Slfn13 (Schlafen family member 13), Rattus norvegicus

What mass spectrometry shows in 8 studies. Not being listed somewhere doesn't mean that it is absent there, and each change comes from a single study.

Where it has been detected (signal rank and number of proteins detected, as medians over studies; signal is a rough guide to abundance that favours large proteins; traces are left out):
- PC12 cells | #2000 of 3900 (1 study)
- astrocytes | #2000 of 3700 (1 study)
- NR8383 cells | #2700 of 6000 (1 study)
- INS-1 832/13 cells | #2100 of 3200 (1 study)
- primitive heart tube | #4100 of 7100 (1 study)
- cultured neuronal cells | #4300 of 6300 (1 study)
- heart primordium | #4900 of 7200 (1 study)
- INS-1E cells | #6900 of 10000 (1 study)

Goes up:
- rat PC12 cells (total cell lysate); ATG5 knockout vs wild type: quantified only in ATG5 KO (n=3)